Protein content of chloroplasts isolated from Arabidopsis thaliana seedlings after estradiol-induced wild-type CDC48 expression [1-208 of 1040]

Chloroplasts were purified from young Arabidopsis seedlings carrying an estradiol-inducible transgene for wild-type CDC48, an AAA+ ATPase. These seedlings were treated with estradiol for two days and serve as the control line in a study of CHLORAD. In that pathway, ubiquitinated chloroplast proteins are pulled out to the cytosol by CDC48 and degraded by the 26S proteasome. The companion line expresses a dominant-negative CDC48 that blocks this extraction.

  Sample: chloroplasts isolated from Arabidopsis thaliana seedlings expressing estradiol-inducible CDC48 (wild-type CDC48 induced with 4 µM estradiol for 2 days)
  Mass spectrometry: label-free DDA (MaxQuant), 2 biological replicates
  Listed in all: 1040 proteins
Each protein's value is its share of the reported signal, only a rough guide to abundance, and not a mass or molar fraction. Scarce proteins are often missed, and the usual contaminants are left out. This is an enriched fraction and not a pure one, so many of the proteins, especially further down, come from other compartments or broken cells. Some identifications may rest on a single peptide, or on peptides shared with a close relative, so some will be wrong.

  rbcL – Ribulose bisphosphate carboxylase large chain; 17%, usual location: plastid and chloroplast
  RBCS-3B/RBCS-2B – Ribulose bisphosphate carboxylase small subunit 3B, chloroplastic; 4.8%, usual location: plastid and chloroplast
  atpB – ATP synthase subunit beta, chloroplastic; 3.9%, usual location: plastid and chloroplast
  RCA – Ribulose bisphosphate carboxylase/oxygenase activase, chloroplastic; 3.5%, usual location: plastid and chloroplast
  PSBO1 – Oxygen-evolving enhancer protein 1-1, chloroplastic; 2.7%, usual location: plastid and chloroplast
  atpA – ATP synthase subunit alpha, chloroplastic; 2.1%, usual location: plastid and chloroplast
  TKL-1 – Transketolase-1, chloroplastic; 1.9%, usual location: plastid and chloroplast
  RBCS-1A – Ribulose bisphosphate carboxylase small subunit 1A, chloroplastic; 1.9%, usual location: plastid and chloroplast
  LHCB1.3 – Chlorophyll a-b binding protein 1, chloroplastic; 1.8%, usual location: plastid and chloroplast
  PGK1 – Phosphoglycerate kinase 1, chloroplastic; 1.8%, usual location: plastid and chloroplast
  GAPB – Glyceraldehyde-3-phosphate dehydrogenase GAPB, chloroplastic; 1.7%, usual location: plastid and chloroplast
  FBA2 – Fructose-bisphosphate aldolase 2, chloroplastic; 1.6%, usual location: plastid and chloroplast
  BCA1 – Beta carbonic anhydrase 1, chloroplastic; 1.4%, usual location: plastid and chloroplast
  psbB – Photosystem II CP47 reaction center protein; 1.3%, usual location: plastid and chloroplast
  GLN2 – Glutamine synthetase, chloroplastic/mitochondrial; 1.3%, usual location: plastid and chloroplast
  psbC – Photosystem II CP43 reaction center protein; 1.2%, usual location: plastid and chloroplast
  PSBQ1 – Oxygen-evolving enhancer protein 3-1, chloroplastic; 1.1%, usual location: plastid and chloroplast
  LHCB5 – Chlorophyll a-b binding protein CP26, chloroplastic; 1%, usual location: plastid and chloroplast
  psaD1/PSAD2 – Photosystem I reaction center subunit II-1, chloroplastic; 0.93%, usual location: plastid and chloroplast
  TUFA – Elongation factor Tu, chloroplastic; 0.91%, usual location: plastid and chloroplast
  GLU1 – Ferredoxin-dependent glutamate synthase 1, chloroplastic/mitochondrial; 0.9%, usual location: plastid and chloroplast
  PSBP1 – Oxygen-evolving enhancer protein 2-1, chloroplastic; 0.87%, usual location: plastid and chloroplast
  psbA – Photosystem II protein D1; 0.86%, usual location: plastid and chloroplast
  At1g32060 – Phosphoribulokinase, chloroplastic; 0.85%, usual location: plastid and chloroplast
  CSP41B – Chloroplast stem-loop binding protein of 41 kDa b, chloroplastic; 0.78%, usual location: plastid and chloroplast
  GAPA1 – Glyceraldehyde-3-phosphate dehydrogenase GAPA1, chloroplastic; 0.77%, usual location: plastid and chloroplast
  PSAN – Photosystem I reaction center subunit N, chloroplastic; 0.75%, usual location: plastid and chloroplast
  PSAE1 – Photosystem I reaction center subunit IV A, chloroplastic; 0.7%, usual location: plastid and chloroplast
  ATPC1 – ATP synthase gamma chain 1, chloroplastic; 0.68%, usual location: plastid and chloroplast
  psaB – Photosystem I P700 chlorophyll a apoprotein A2; 0.63%, usual location: plastid and chloroplast
  CPN60B2 – Chaperonin 60 subunit beta 2, chloroplastic; 0.62%, usual location: plastid and chloroplast
  psbD – Photosystem II D2 protein; 0.6%, usual location: plastid and chloroplast
  LHCB4.2 – Chlorophyll a-b binding protein CP29.2, chloroplastic; 0.58%, usual location: plastid and chloroplast
  CLPC1 – Chaperone protein ClpC1, chloroplastic; 0.56%, usual location: plastid and chloroplast
  BAS1 – 2-Cys peroxiredoxin BAS1, chloroplastic; 0.55%, usual location: plastid and chloroplast
  At3g55800 – Sedoheptulose-1,7-bisphosphatase, chloroplastic; 0.55%, usual location: plastid and chloroplast
  HSP70-6 – Heat shock 70 kDa protein 6, chloroplastic; 0.55%, usual location: plastid and chloroplast
  psaA – Photosystem I P700 chlorophyll a apoprotein A1; 0.55%, usual location: plastid and chloroplast
  CPN60A1 – Chaperonin 60 subunit alpha 1, chloroplastic; 0.54%, usual location: plastid and chloroplast
  FBA1 – Fructose-bisphosphate aldolase 1, chloroplastic; 0.52%, usual location: plastid and chloroplast
  LFNR1 – Ferredoxin--NADP reductase, leaf isozyme 1, chloroplastic; 0.5%, usual location: plastid and chloroplast
  PSBO2 – Oxygen-evolving enhancer protein 1-2, chloroplastic; 0.5%, usual location: plastid and chloroplast
  PSAF – Photosystem I reaction center subunit III, chloroplastic; 0.49%, usual location: plastid and chloroplast
  PSBQ2 – Oxygen-evolving enhancer protein 3-2, chloroplastic; 0.48%, usual location: plastid and chloroplast
  CPN20 – 20 kDa chaperonin, chloroplastic; 0.48%, usual location: plastid and chloroplast
  ATPD – ATP synthase subunit delta, chloroplastic; 0.46%, usual location: plastid and chloroplast
  atpF – ATP synthase subunit b, chloroplastic; 0.43%, usual location: plastid and chloroplast
  LHCA3 – Photosystem I chlorophyll a/b-binding protein 3-1, chloroplastic; 0.41%, usual location: plastid and chloroplast
  RPL12A/RPL12C – Large ribosomal subunit protein bL12cz; 0.41%, usual location: plastid and chloroplast
  CAS – Calcium sensing receptor, chloroplastic; 0.4%, usual location: plastid and chloroplast
  LFNR2 – Ferredoxin--NADP reductase, leaf isozyme 2, chloroplastic; 0.39%, usual location: plastid and chloroplast
  psaC – Photosystem I iron-sulfur center; 0.38%, usual location: plastid and chloroplast
  CYP20-3 – Peptidyl-prolyl cis-trans isomerase CYP20-3, chloroplastic; 0.37%, usual location: plastid and chloroplast
  LHCB2.1/LHCB2.2/LHCB2.4 – Chlorophyll a-b binding protein 2.1, chloroplastic; 0.34%, usual location: plastid and chloroplast
  psbE – Cytochrome b559 subunit alpha; 0.34%, usual location: plastid and chloroplast
  CFBP1 – Fructose-1,6-bisphosphatase 1, chloroplastic; 0.33%, usual location: plastid and chloroplast
  petC – Cytochrome b6-f complex iron-sulfur subunit, chloroplastic; 0.33%, usual location: plastid and chloroplast
  HCF136 – Photosystem II stability/assembly factor HCF136, chloroplastic; 0.33%, usual location: plastid and chloroplast
  psbH – Photosystem II reaction center protein H; 0.33%, usual location: plastid and chloroplast
  PSBS – Photosystem II 22 kDa protein, chloroplastic; 0.32%, usual location: plastid and chloroplast
  atpE – ATP synthase epsilon chain, chloroplastic; 0.32%, usual location: plastid and chloroplast
  PRXQ – Peroxiredoxin Q, chloroplastic; 0.32%, usual location: plastid and chloroplast
  PTAC16 – Protein PLASTID TRANSCRIPTIONALLY ACTIVE 16, chloroplastic; 0.31%, usual location: plastid and chloroplast
  LHCB4.1 – Chlorophyll a-b binding protein CP29.1, chloroplastic; 0.31%, usual location: plastid and chloroplast
  petA – Cytochrome f; 0.31%, usual location: plastid and chloroplast
  CSP41A – Chloroplast stem-loop binding protein of 41 kDa a, chloroplastic; 0.29%, usual location: plastid and chloroplast
  FTSH1 – ATP-dependent zinc metalloprotease FTSH 1, chloroplastic; 0.24%, usual location: plastid and chloroplast
  At2g37660 – Uncharacterized protein At2g37660, chloroplastic; 0.24%, usual location: plastid and chloroplast
  LHCA1 – Chlorophyll a-b binding protein 6, chloroplastic; 0.23%, usual location: plastid and chloroplast
  PRXIIE – Peroxiredoxin-2E, chloroplastic; 0.23%, usual location: plastid and chloroplast
  PSAL – Photosystem I reaction center subunit XI, chloroplastic; 0.23%, usual location: plastid and chloroplast
  CPEFG – Elongation factor G, chloroplastic; 0.23%, usual location: plastid and chloroplast
  FTSH2 – ATP-dependent zinc metalloprotease FTSH 2, chloroplastic; 0.23%, usual location: plastid and chloroplast
  RBCS-1B – Ribulose bisphosphate carboxylase small subunit 1B, chloroplastic; 0.23%, usual location: plastid and chloroplast
  CP31A – 31 kDa ribonucleoprotein, chloroplastic; 0.22%, usual location: plastid and chloroplast
  TIM – Triosephosphate isomerase, chloroplastic; 0.21%, usual location: plastid and chloroplast
  RPL1 – Large ribosomal subunit protein uL1c; 0.21%, usual location: plastid and chloroplast
  LHCA2 – Photosystem I chlorophyll a/b-binding protein 2, chloroplastic; 0.21%, usual location: plastid and chloroplast
  CHLP – Geranylgeranyl diphosphate reductase, chloroplastic; 0.2%, usual location: plastid and chloroplast
  At3g58610 – Ketol-acid reductoisomerase, chloroplastic; 0.2%, usual location: plastid and chloroplast
  GAPA2 – Glyceraldehyde-3-phosphate dehydrogenase GAPA2, chloroplastic; 0.2%, usual location: plastid and chloroplast
  LHCB3 – Chlorophyll a-b binding protein 3, chloroplastic; 0.2%, usual location: plastid and chloroplast
  RPL6 – Large ribosomal subunit protein uL6c; 0.19%, usual location: plastid and chloroplast
  RPS1 – Small ribosomal subunit protein bS1c; 0.19%, usual location: plastid and chloroplast
  CP29B – RNA-binding protein CP29B, chloroplastic; 0.19%, usual location: plastid and chloroplast
  RPI3 – Probable ribose-5-phosphate isomerase 3, chloroplastic; 0.18%, usual location: plastid and chloroplast
  PREP1 – Presequence protease 1, chloroplastic/mitochondrial; 0.18%, usual location: plastid and chloroplast
  PAP6 – Plastid-lipid-associated protein 6, chloroplastic; 0.17%, usual location: plastid and chloroplast
  CURT1A – Protein CURVATURE THYLAKOID 1A, chloroplastic; 0.17%, usual location: plastid and chloroplast
  At1g54780 – UPF0603 protein At1g54780, chloroplastic; 0.17%, usual location: plastid and chloroplast
  TL29 – Thylakoid lumenal 29 kDa protein, chloroplastic; 0.17%, usual location: plastid and chloroplast
  rps3 – Small ribosomal subunit protein uS3c; 0.17%, usual location: plastid and chloroplast
  LHCA4 – Chlorophyll a-b binding protein 4, chloroplastic; 0.16%, usual location: plastid and chloroplast
  rps5 – Small ribosomal subunit protein uS5c; 0.16%, usual location: plastid and chloroplast
  HSP90-5 – Heat shock protein 90-5, chloroplastic; 0.16%, usual location: plastid and chloroplast
  NIR1 – Ferredoxin--nitrite reductase, chloroplastic; 0.16%, usual location: plastid and chloroplast
  PGLP1B/PGLP1A – Phosphoglycolate phosphatase 1B, chloroplastic; 0.15%, usual location: plastid and chloroplast
  ADG2 – Glucose-1-phosphate adenylyltransferase large subunit 1, chloroplastic; 0.15%, usual location: plastid and chloroplast
  PSAH1 – Photosystem I reaction center subunit VI-1, chloroplastic; 0.15%, usual location: plastid and chloroplast
  OASB – Cysteine synthase, chloroplastic/chromoplastic; 0.15%, usual location: plastid and chloroplast
  At1g03680 – Thioredoxin M1, chloroplastic; 0.14%, usual location: plastid and chloroplast
  STR4 – Rhodanese-like domain-containing protein 4, chloroplastic; 0.14%, usual location: plastid and chloroplast
  DRT112 – Plastocyanin major isoform, chloroplastic; 0.14%, usual location: plastid and chloroplast
  PSBR – Photosystem II 10 kDa polypeptide, chloroplastic; 0.14%, usual location: plastid and chloroplast
  GLYK – D-glycerate 3-kinase, chloroplastic; 0.14%, usual location: plastid and chloroplast
  rpl2-A – Large ribosomal subunit protein uL2cz/uL2cy; 0.13%, usual location: plastid and chloroplast
  MDAR5 – Monodehydroascorbate reductase, chloroplastic/mitochondrial; 0.13%, usual location: plastid and chloroplast
  ACR11 – ACT domain-containing protein ACR11; 0.13%, usual location: plastid and chloroplast
  APS1 – Glucose-1-phosphate adenylyltransferase small subunit, chloroplastic; 0.12%, usual location: plastid and chloroplast
  GSA2 – Glutamate-1-semialdehyde 2,1-aminomutase 2, chloroplastic; 0.12%, usual location: plastid and chloroplast
  PGMP – Phosphoglucomutase, chloroplastic; 0.12%, usual location: plastid and chloroplast
  At5g58330 – Malate dehydrogenase [NADP], chloroplastic; 0.12%, usual location: plastid and chloroplast
  ASP5 – Aspartate aminotransferase, chloroplastic; 0.12%, usual location: plastid and chloroplast
  TIC110 – Protein TIC110, chloroplastic; 0.12%, usual location: plastid and chloroplast
  RPL5 – Large ribosomal subunit protein uL5c; 0.12%, usual location: plastid and chloroplast
  HEMC – Porphobilinogen deaminase, chloroplastic; 0.12%, usual location: plastid and chloroplast
  THF1 – Protein THYLAKOID FORMATION 1, chloroplastic; 0.12%, usual location: plastid and chloroplast
  RRF – Ribosome-recycling factor, chloroplastic; 0.12%, usual location: plastid and chloroplast
  HSP70-7 – Heat shock 70 kDa protein 7, chloroplastic; 0.12%, usual location: plastid and chloroplast
  TL17 – Thylakoid lumenal 17.4 kDa protein, chloroplastic; 0.12%, usual location: plastid and chloroplast
  TIG – Trigger factor-like protein TIG, Chloroplastic; 0.11%, usual location: plastid and chloroplast
  CHLI1 – Magnesium-chelatase subunit ChlI-1, chloroplastic; 0.11%, usual location: plastid and chloroplast
  PSB27-1 – Photosystem II repair protein PSB27-H1, chloroplastic; 0.11%, usual location: plastid and chloroplast
  PSAE2 – Photosystem I reaction center subunit IV B, chloroplastic; 0.11%, usual location: plastid and chloroplast
  LOX2 – Lipoxygenase 2, chloroplastic; 0.11%, usual location: plastid and chloroplast
  RPL15 – Large ribosomal subunit protein uL15c; 0.11%, usual location: plastid and chloroplast
  PPA6 – Soluble inorganic pyrophosphatase 6, chloroplastic; 0.11%, usual location: plastid and chloroplast
  AOR – NADPH-dependent alkenal/one oxidoreductase, chloroplastic; 0.1%, usual location: plastid and chloroplast
  RPS13 – Small ribosomal subunit protein uS13c; 0.1%, usual location: plastid and chloroplast
  At3g47520 – Malate dehydrogenase, chloroplastic; 0.1%, usual location: plastid and chloroplast
  CPN60B1 – Chaperonin 60 subunit beta 1, chloroplastic; 0.1%, usual location: plastid and chloroplast
  CAC2 – Biotin carboxylase, chloroplastic; 0.1%, usual location: plastid and chloroplast
  FTSH5 – ATP-dependent zinc metalloprotease FTSH 5, chloroplastic; 0.1%, usual location: plastid and chloroplast
  CURT1B – Protein CURVATURE THYLAKOID 1B, chloroplastic; 0.1%, usual location: plastid and chloroplast
  At4g02530 – Thylakoid lumenal 16.5 kDa protein, chloroplastic; 0.1%, usual location: plastid and chloroplast
  rps2 – Small ribosomal subunit protein uS2c; 0.098%, usual location: plastid and chloroplast
  TRXM2 – Thioredoxin M2, chloroplastic; 0.097%, usual location: plastid and chloroplast
  RPS20 – Small ribosomal subunit protein bS20c; 0.097%, usual location: plastid and chloroplast
  GPX1 – Phospholipid hydroperoxide glutathione peroxidase 1, chloroplastic; 0.093%, usual location: plastid and chloroplast
  rpl14 – Large ribosomal subunit protein uL14c; 0.093%, usual location: plastid and chloroplast
  CYP38 – Peptidyl-prolyl cis-trans isomerase CYP38, chloroplastic; 0.091%, usual location: plastid and chloroplast
  RPL10 – Large ribosomal subunit protein uL10c; 0.091%, usual location: plastid and chloroplast
  TIC62 – Protein TIC 62, chloroplastic; 0.09%, usual location: plastid and chloroplast
  rps4 – Small ribosomal subunit protein uS4c; 0.089%, usual location: plastid and chloroplast
  RPL24 – Large ribosomal subunit protein uL24c; 0.088%, usual location: plastid and chloroplast
  CPX1 – Coproporphyrinogen-III oxidase 1, chloroplastic; 0.087%, usual location: plastid and chloroplast
  NTRC – NADPH-dependent thioredoxin reductase 3; 0.085%, usual location: plastid and chloroplast
  RPL11 – Large ribosomal subunit protein uL11c; 0.085%, usual location: plastid and chloroplast
  RPL3A – Large ribosomal subunit protein uL3c; 0.084%, usual location: plastid and chloroplast
  LTA2 – Dihydrolipoyllysine-residue acetyltransferase component 4 of pyruvate dehydrogenase complex, chloroplastic; 0.084%, usual location: plastid and chloroplast
  At5g06290 – 2-Cys peroxiredoxin BAS1-like, chloroplastic; 0.083%, usual location: plastid and chloroplast
  VIPP1 – Membrane-associated protein VIPP1, chloroplastic; 0.082%, usual location: plastid and chloroplast
  EMB2360 – Glutathione reductase, chloroplastic; 0.079%, usual location: plastid and chloroplast
  RPL9 – Large ribosomal subunit protein bL9c; 0.079%, usual location: plastid and chloroplast
  PAP1 – Probable plastid-lipid-associated protein 1, chloroplastic; 0.079%, usual location: plastid and chloroplast
  rpl20 – Large ribosomal subunit protein bL20c; 0.079%, usual location: plastid and chloroplast
  rps7-A – Small ribosomal subunit protein uS7cz/uS7cy; 0.078%, usual location: plastid and chloroplast
  CBBY – CBBY-like protein; 0.078%, usual location: plastid and chloroplast
  RPL31 – Large ribosomal subunit protein bL31c; 0.077%, usual location: plastid and chloroplast
  rps11 – Small ribosomal subunit protein uS11c; 0.077%, usual location: plastid and chloroplast
  RPL13 – Large ribosomal subunit protein uL13c; 0.074%, usual location: plastid and chloroplast
  MPA1 – Puromycin-sensitive aminopeptidase; 0.073%
  At1g56190 – Phosphoglycerate kinase 2, chloroplastic; 0.073%, usual location: plastid and chloroplast
  KAS1 – 3-oxoacyl-[acyl-carrier-protein] synthase I, chloroplastic; 0.072%, usual location: plastid and chloroplast
  PPL1 – PsbP-like protein 1, chloroplastic; 0.071%, usual location: plastid and chloroplast
  rpl16 – Large ribosomal subunit protein uL16c; 0.07%, usual location: plastid and chloroplast
  GEP – Probable glutamyl endopeptidase, chloroplastic; 0.069%, usual location: plastid and chloroplast
  HEME2 – Uroporphyrinogen decarboxylase 2, chloroplastic; 0.069%, usual location: plastid and chloroplast
  STR9 – Rhodanese-like domain-containing protein 9, chloroplastic; 0.069%, usual location: plastid and chloroplast
  PAP4 – Probable plastid-lipid-associated protein 4, chloroplastic; 0.068%, usual location: plastid and chloroplast
  PSAG – Photosystem I reaction center subunit V, chloroplastic; 0.067%, usual location: plastid and chloroplast
  RPL4 – Large ribosomal subunit protein uL4c; 0.065%, usual location: plastid and chloroplast
  CAC3 – Acetyl-coenzyme A carboxylase carboxyl transferase subunit alpha, chloroplastic; 0.065%, usual location: plastid and chloroplast
  CDSP32 – Thioredoxin-like protein CDSP32, chloroplastic; 0.064%, usual location: plastid and chloroplast
  CYP74A – Allene oxide synthase, chloroplastic; 0.064%, usual location: plastid and chloroplast
  At3g58140 – Phenylalanine--tRNA ligase, chloroplastic/mitochondrial; 0.064%, usual location: plastid and chloroplast
  VTE3 – 2-methyl-6-phytyl-1,4-hydroquinone methyltransferase, chloroplastic; 0.063%, usual location: plastid and chloroplast
  RPL21 – Large ribosomal subunit protein bL21c; 0.062%, usual location: plastid and chloroplast
  DAP – LL-diaminopimelate aminotransferase, chloroplastic; 0.062%, usual location: plastid and chloroplast
  DHAR3 – Glutathione S-transferase DHAR3, chloroplastic; 0.062%, usual location: plastid and chloroplast
  At4g27700 – Rhodanese-like domain-containing protein 14, chloroplastic; 0.062%, usual location: plastid and chloroplast
  APXT – L-ascorbate peroxidase T, chloroplastic; 0.061%, usual location: plastid and chloroplast
  STIC2 – Nucleoid-associated protein At2g24020, chloroplastic; 0.06%, usual location: plastid and chloroplast
  CP33 – RNA-binding protein CP33, chloroplastic; 0.059%, usual location: plastid and chloroplast
  MFP1 – MAR-binding filament-like protein 1; 0.058%, usual location: plastid and chloroplast
  At2g34460 – Uncharacterized protein At2g34460, chloroplastic; 0.058%, usual location: plastid and chloroplast
  LPD2 – Dihydrolipoyl dehydrogenase 2, chloroplastic; 0.057%, usual location: plastid and chloroplast
  At3g02730 – Thioredoxin F1, chloroplastic; 0.056%, usual location: plastid and chloroplast
  petB – Cytochrome b6; 0.056%, usual location: plastid and chloroplast
  CARB – Carbamoyl phosphate synthase arginine-specific large chain, chloroplastic; 0.056%, usual location: plastid and chloroplast
  RPS9 – Small ribosomal subunit protein uS9c; 0.056%, usual location: plastid and chloroplast
  SIR – Assimilatory sulfite reductase (ferredoxin), chloroplastic; 0.055%, usual location: plastid and chloroplast
  rps15 – Small ribosomal subunit protein uS15c; 0.055%, usual location: plastid and chloroplast
  PAP3 – Probable plastid-lipid-associated protein 3, chloroplastic; 0.055%, usual location: plastid and chloroplast
  PPOX1 – Protoporphyrinogen oxidase 1, chloroplastic; 0.054%, usual location: plastid and chloroplast
  RPS16-1 – Small ribosomal subunit protein bS16cy; 0.053%, usual location: plastid and chloroplast
  PGI1 – Glucose-6-phosphate isomerase 1, chloroplastic; 0.053%, usual location: plastid and chloroplast
  RPS17 – Small ribosomal subunit protein uS17c; 0.053%, usual location: plastid and chloroplast
  PGD1 – 6-phosphogluconate dehydrogenase, decarboxylating 1, chloroplastic; 0.053%, usual location: plastid and chloroplast
  OEP161 – Outer envelope pore protein 16-1, chloroplastic; 0.053%, usual location: plastid and chloroplast
  GWD1 – Alpha-glucan water dikinase 1, chloroplastic; 0.052%, usual location: plastid and chloroplast
  CLPP5 – ATP-dependent Clp protease proteolytic subunit 5, chloroplastic; 0.052%, usual location: plastid and chloroplast
  PURA – Adenylosuccinate synthetase, chloroplastic; 0.052%, usual location: plastid and chloroplast
  rps8 – Small ribosomal subunit protein uS8c; 0.051%, usual location: plastid and chloroplast
  MOD1 – Enoyl-[acyl-carrier-protein] reductase [NADH], chloroplastic; 0.051%, usual location: plastid and chloroplast
  FSD1 – Superoxide dismutase [Fe] 1, chloroplastic; 0.05%, usual location: cell membrane and plastid
  HHL1 – Protein HHL1, chloroplastic; 0.05%, usual location: plastid and chloroplast
  At1g67280 – Probable lactoylglutathione lyase, chloroplastic; 0.05%, usual location: plastid and chloroplast

Rubisco dominates the list, with the plastid-encoded large subunit far ahead of everything else, followed by the small subunits, Rubisco activase and Calvin–Benson cycle enzymes. Thylakoid proteins are interleaved with these, led by ATP synthase beta and including other ATP synthase subunits, oxygen-evolving complex proteins, light-harvesting proteins and photosystem cores. Both nuclear- and plastid-encoded proteins are well represented, as expected for isolated chloroplasts. Values are each protein's share of the total measured intensity, not absolute amounts.